Metabolites detected in untreated Escherichia coli BL21(DE3) cultures expressing a Bifidobacterium bile salt hydrolase

Escherichia coli BL21(DE3) was engineered to express a bile salt hydrolase gene from Bifidobacterium and grown overnight without any added bile acid. These are the untreated controls for an experiment in which parallel cultures received conjugated bile acids (taurocholic or glycocholic acid) or unconjugated ones (cholic or deoxycholic acid). Bile salt hydrolase cuts the amide bond that links taurine or glycine to a bile acid, releasing the free bile acid.

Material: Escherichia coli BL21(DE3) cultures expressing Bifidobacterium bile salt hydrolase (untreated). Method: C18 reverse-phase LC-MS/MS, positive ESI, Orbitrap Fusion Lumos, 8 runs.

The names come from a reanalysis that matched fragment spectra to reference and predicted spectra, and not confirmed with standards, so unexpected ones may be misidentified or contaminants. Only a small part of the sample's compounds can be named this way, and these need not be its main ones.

N1-Acetylspermidine  found in 7 of 8 runs
Methionine sulfoxide  found in 3 of 8 runs

N1-acetylspermidine is the most consistently detected compound. In E. coli it is made by the spermidine acetyltransferase SpeG, which helps control intracellular polyamine levels. Methionine sulfoxide can form in the cells or from oxidation of methionine during sample handling.